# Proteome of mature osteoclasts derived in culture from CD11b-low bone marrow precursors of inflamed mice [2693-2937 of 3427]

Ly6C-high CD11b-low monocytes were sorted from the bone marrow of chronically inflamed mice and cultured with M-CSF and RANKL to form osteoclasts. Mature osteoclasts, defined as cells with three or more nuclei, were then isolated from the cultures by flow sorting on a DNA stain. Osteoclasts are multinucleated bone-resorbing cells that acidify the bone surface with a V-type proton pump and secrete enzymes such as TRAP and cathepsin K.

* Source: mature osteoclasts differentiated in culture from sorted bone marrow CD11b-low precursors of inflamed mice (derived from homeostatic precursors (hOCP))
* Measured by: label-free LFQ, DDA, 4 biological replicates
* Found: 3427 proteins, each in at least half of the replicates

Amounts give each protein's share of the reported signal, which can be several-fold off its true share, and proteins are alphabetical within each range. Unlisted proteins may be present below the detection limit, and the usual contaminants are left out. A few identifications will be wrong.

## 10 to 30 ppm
* Aarsd1 Alanyl-tRNA editing protein Aarsd1
* Acat2 Acetyl-CoA acetyltransferase, cytosolic
* Acot8 Acyl-coenzyme A thioesterase 8
* Adi1 Acireductone dioxygenase
* Adnp Activity-dependent neuroprotector homeobox protein
* Aga N(4)-(beta-N-acetylglucosaminyl)-L-asparaginase
* Ahctf1 Protein ELYS
* Aif1 Allograft inflammatory factor 1
* Akap1 A-kinase anchor protein 1, mitochondrial
* Alad Delta-aminolevulinic acid dehydratase
* Ap1g2 AP-1 complex subunit gamma-like 2
* Arid1a AT-rich interactive domain-containing protein 1A
* Atp2c1 Calcium-transporting ATPase type 2C member 1
* Bin2 Bridging integrator 2
* Brcc3 Lys-63-specific deubiquitinase BRCC36
* Cbl E3 ubiquitin-protein ligase CBL
* Cd47 Leukocyte surface antigen CD47
* Cdkn1b Cyclin-dependent kinase inhibitor 1B
* Chmp1a Charged multivesicular body protein 1a
* Clasp2 CLIP-associating protein 2
* Cog1 Conserved oligomeric Golgi complex subunit 1
* Commd3 COMM domain-containing protein 3
* Crybg1 Crystallin beta-gamma domain containing 1
* Dcaf13 DDB1- and CUL4-associated factor 13
* Derl1 Derlin-1
* Dhx38 Pre-mRNA-splicing factor ATP-dependent RNA helicase PRP16
* Dtd2 D-aminoacyl-tRNA deacylase 2
* Dus3l tRNA-dihydrouridine(47) synthase [NAD(P)(+)]-like
* Dync1li2 Cytoplasmic dynein 1 light intermediate chain 2
* Emc4 ER membrane protein complex subunit 4
* Emg1 Ribosomal RNA small subunit methyltransferase NEP1
* Exoc7 Exocyst complex component 7
* Fam177a1 Protein FAM177A1
* Gabarapl2 Gamma-aminobutyric acid receptor-associated protein-like 2
* Gmppa Mannose-1-phosphate guanylyltransferase regulatory subunit alpha
* Hectd1 E3 ubiquitin-protein ligase HECTD1
* Htt Huntingtin
* Ifitm2 Interferon-induced transmembrane protein 2
* Kif1b Kinesin-like protein KIF1B
* Lars2 Probable leucine--tRNA ligase, mitochondrial
* Las1l Ribosomal biogenesis protein LAS1L
* Lima1 LIM domain and actin-binding protein 1
* Lrch1 Leucine-rich repeat and calponin homology domain-containing protein 1
* Max Protein max
* Mccc1 Methylcrotonoyl-CoA carboxylase subunit alpha, mitochondrial
* Mfn2 Mitofusin-2
* Mgat1 Alpha-1,3-mannosyl-glycoprotein 2-beta-N-acetylglucosaminyltransferase
* Mroh1 Maestro heat-like repeat-containing protein family member 1
* Mrpl20 Large ribosomal subunit protein bL20m
* Mrrf Ribosome-recycling factor, mitochondrial
* Myo10 Unconventional myosin-X
* Nagpa N-acetylglucosamine-1-phosphodiester alpha-N-acetylglucosaminidase
* Ncbp2as2 Ncbp2 antisense 2 (head to head)
* Ncf1 Neutrophil cytosol factor 1
* Nipbl Nipped-B-like protein
* Nit1 Deaminated glutathione amidase
* Nob1 RNA-binding protein NOB1
* Nubp1 Cytosolic Fe-S cluster assembly factor NUBP1
* Oas3 2'-5'-oligoadenylate synthase 3
* Paxbp1 PAX3- and PAX7-binding protein 1
* Plekha2 Pleckstrin homology domain-containing family A member 2
* Pofut2 GDP-fucose protein O-fucosyltransferase 2
* Poglut3 Protein O-glucosyltransferase 3
* Pole3 DNA polymerase epsilon subunit 3
* Ppig Peptidyl-prolyl cis-trans isomerase G
* Ppp1r12b Protein phosphatase 1 regulatory subunit 12B
* Psme3ip1 PSME3-interacting protein
* Pygb Glycogen phosphorylase, brain form
* Rab11fip5 Rab11 family-interacting protein 5
* Rab9a Ras-related protein Rab-9A
* Rel Proto-oncogene c-Rel
* Rpap3 RNA polymerase II-associated protein 3
* Rraga/Rragb Ras-related GTP-binding protein A
* Rreb1 Ras-responsive element-binding protein 1
* Rtf2 Replication termination factor 2
* Scfd2 Sec1 family domain-containing protein 2
* Scyl2 SCY1-like protein 2
* Sec16a Protein transport protein Sec16A
* Selenof Selenoprotein F
* Skp1 S-phase kinase-associated protein 1
* Slc12a9 Solute carrier family 12 member 9
* Sord Sorbitol dehydrogenase
* Sppl2a Signal peptide peptidase-like 2A
* Stk38 Serine/threonine-protein kinase 38
* Syf2 Pre-mRNA-splicing factor SYF2
* Tasor2 Protein TASOR 2
* Tbl2 Transducin beta-like protein 2
* Thoc2 THO complex subunit 2
* Thoc3 THO complex subunit 3
* Thumpd3 tRNA (guanine(6)-N(2))-methyltransferase THUMP3
* Tmem192 Transmembrane protein 192
* Tor1aip2 Torsin-1A-interacting protein 2
* Triobp TRIO and F-actin-binding protein
* Trmt1l tRNA (guanine(27)-N(2))-dimethyltransferase
* Ttc1 Tetratricopeptide repeat protein 1
* Ubfd1 Ubiquitin domain-containing protein UBFD1
* Ubr2 E3 ubiquitin-protein ligase UBR2
* Ubxn7 UBX domain-containing protein 7
* Utp11 Probable U3 small nucleolar RNA-associated protein 11
* Vps37c Vacuolar protein sorting-associated protein 37C
* Vrk1 Serine/threonine-protein kinase VRK1
* Wdr6 tRNA (34-2'-O)-methyltransferase regulator WDR6
* Yipf3 Protein YIPF3
* Znf326 DBIRD complex subunit ZNF326
* Znf787 Zinc finger protein 787

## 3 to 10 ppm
* Aak1 AP2-associated protein kinase 1
* Abi3 ABI gene family member 3
* Acad11 Acyl-CoA dehydrogenase family member 11
* Ano10 Anoctamin-10
* Anxa3 Annexin A3
* Apobec3 DNA dC->dU-editing enzyme APOBEC-3
* Arhgap25 Rho GTPase-activating protein 25
* Arih1 E3 ubiquitin-protein ligase ARIH1
* Armc10 Armadillo repeat-containing protein 10
* Armc6 Armadillo repeat-containing protein 6
* Bag5 BAG family molecular chaperone regulator 5
* Bckdha 2-oxoisovalerate dehydrogenase subunit alpha, mitochondrial
* Bcs1l Mitochondrial chaperone BCS1
* Brd2 Bromodomain-containing protein 2
* Brox BRO1 domain-containing protein BROX
* Bud31 Protein BUD31 homolog
* Capn1 Calpain-1 catalytic subunit
* Card9 Caspase recruitment domain-containing protein 9
* Casp6 Caspase-6
* Ccdc88a Girdin
* Cdk9 Cyclin-dependent kinase 9
* Cebpz CCAAT/enhancer-binding protein zeta
* Cers6 Ceramide synthase 6
* Cnot10 CCR4-NOT transcription complex subunit 10
* Cnot2 CCR4-NOT transcription complex subunit 2
* Cnot3 CCR4-NOT transcription complex subunit 3
* Coq3 Ubiquinone biosynthesis O-methyltransferase, mitochondrial
* Cpox Oxygen-dependent coproporphyrinogen-III oxidase, mitochondrial
* Cstf3 Cleavage stimulation factor subunit 3
* Cul4a Cullin-4A
* Cwc22 Pre-mRNA-splicing factor CWC22 homolog
* Cyp4f16 Cytochrome P450 CYP4F16
* Ddx20 Probable ATP-dependent RNA helicase DDX20
* Ddx54 ATP-dependent RNA helicase DDX54
* Dhx36 ATP-dependent DNA/RNA helicase DHX36
* Diablo Diablo IAP-binding mitochondrial protein
* Dido1 Death-inducer obliterator 1
* Dnajb12 DnaJ homolog subfamily B member 12
* Dohh Deoxyhypusine hydroxylase
* Eif2ak2 Interferon-induced, double-stranded RNA-activated protein kinase
* Eif2b1 Translation initiation factor eIF2B subunit alpha
* Eif2b5 Translation initiation factor eIF2B subunit epsilon
* Eif4g3 Eukaryotic translation initiation factor 4 gamma 3
* Ethe1 Persulfide dioxygenase ETHE1, mitochondrial
* Exosc2 Exosome complex component RRP4
* Exosc7 Exosome complex exonuclease RRP42
* Fam50a/Fam50b Protein FAM50A
* Fmr1 Fragile X messenger ribonucleoprotein 1
* Fundc2 FUN14 domain-containing protein 2
* Fv4 MLV-related proviral Env polyprotein
* Fxn Frataxin, mitochondrial
* Gabpa GA-binding protein alpha chain
* Gbe1 1,4-alpha-glucan-branching enzyme
* Gcc2 GRIP and coiled-coil domain-containing protein 2
* Get4 Golgi to ER traffic protein 4 homolog
* Gipc1 PDZ domain-containing protein GIPC1
* Gstt2 Glutathione S-transferase theta-2
* Hax1 HCLS1-associated protein X-1
* Hmbs Porphobilinogen deaminase
* Htatip2 Protein HTATIP2
* Icam1 Intercellular adhesion molecule 1
* Ifi211 Interferon-activable protein 211
* Iqsec1 IQ motif and SEC7 domain-containing protein 1
* Isoc2b Isochorismatase domain-containing protein 2B
* Itpa Inosine triphosphate pyrophosphatase
* Kdm3b Lysine-specific demethylase 3B
* Kif13b Kinesin family member 13B
* Kpna6 Importin subunit alpha-7
* Letmd1 LETM1 domain-containing protein 1
* Lias Lipoyl synthase, mitochondrial
* Lonp2 Lon protease homolog 2, peroxisomal
* Lsm7 U6 snRNA-associated Sm-like protein LSm7
* Lss Lanosterol synthase
* Mad1l1 Mitotic spindle assembly checkpoint protein MAD1
* Mars2 Methionine--tRNA ligase, mitochondrial
* Mcrip2 MAPK regulated corepressor interacting protein 2
* Mical1 [F-actin]-monooxygenase MICAL1
* Mospd2 Motile sperm domain-containing protein 2
* Mrpl51 Large ribosomal subunit protein mL51
* Mrpl55 Large ribosomal subunit protein mL55
* Mrps14 Small ribosomal subunit protein uS14m
* Mta1 Metastasis-associated protein MTA1
* Ncbp2 Nuclear cap-binding protein subunit 2
* Nlrx1 NLR family member X1
* Nmnat1 Nicotinamide/nicotinic acid mononucleotide adenylyltransferase 1
* Nqo2 Ribosyldihydronicotinamide dehydrogenase [quinone]
* Nrde2 Nuclear exosome regulator NRDE2
* Nudcd1 NudC domain-containing protein 1
* Padi2 Protein-arginine deiminase type-2
* Paf1 RNA polymerase II-associated factor 1 homolog
* Pcbd2 Pterin-4-alpha-carbinolamine dehydratase 2
* Pdpk1 3-phosphoinositide-dependent protein kinase 1
* Pex19 Peroxisomal biogenesis factor 19
* Pfdn4 Prefoldin subunit 4
* Phip PH-interacting protein
* Pnpla7 Patatin-like phospholipase domain-containing protein 7
* Pofut1 GDP-fucose protein O-fucosyltransferase 1
* Polr2h DNA-directed RNA polymerases I, II, and III subunit RPABC3
* Ppil2 RING-type E3 ubiquitin-protein ligase PPIL2
* Prkcb Protein kinase C beta type
* Ptpre Receptor-type tyrosine-protein phosphatase epsilon
* Pxk PX domain-containing protein kinase-like protein
* Pyurf Protein preY, mitochondrial
* Rabggta Geranylgeranyl transferase type-2 subunit alpha
* Rad21 Double-strand-break repair protein rad21 homolog
* Rcn2 Reticulocalbin-2
* Rcor1 REST corepressor 1
* Rex1bd Required for excision 1-B domain-containing protein
* Rexo4 RNA exonuclease 4
* Rfc2 Replication factor C subunit 2
* Rfc3 Replication factor C subunit 3
* Rp2 Protein XRP2
* Rrp1 Ribosomal RNA processing protein 1 homolog A
* Rsf1 Remodeling and spacing factor 1
* Rwdd4 RWD domain-containing protein 4
* Sec24a Protein transport protein Sec24A
* Selenoi Ethanolaminephosphotransferase 1
* Serhl Serine hydrolase-like protein
* Setd3 Actin-histidine N-methyltransferase
* Slc27a4 Long-chain fatty acid transport protein 4
* Smndc1 Survival of motor neuron-related-splicing factor 30
* Srsf4 Serine/arginine-rich splicing factor 4
* Strn3 Striatin-3
* Sumf2 Inactive C-alpha-formylglycine-generating enzyme 2
* Tbc1d17 TBC1 domain family member 17
* Tbce Tubulin-specific chaperone E
* Tgfb1 Transforming growth factor beta-1 proprotein
* Tmem87a Transmembrane protein 87A
* Tnfaip2 Tumor necrosis factor alpha-induced protein 2
* Traf6 TNF receptor-associated factor 6
* Tst Thiosulfate sulfurtransferase
* Ube2o (E3-independent) E2 ubiquitin-conjugating enzyme UBE2O
* Ube4a Ubiquitin conjugation factor E4 A
* Utp4 U3 small nucleolar RNA-associated protein 4 homolog
* Vps28 Vacuolar protein sorting-associated protein 28 homolog
* Washc1 WASH complex subunit 1
* Yipf5 Protein YIPF5
* Zbtb7a Zinc finger and BTB domain-containing protein 7A
* Zc3h15 Zinc finger CCCH domain-containing protein 15
* Znf830 Zinc finger protein 830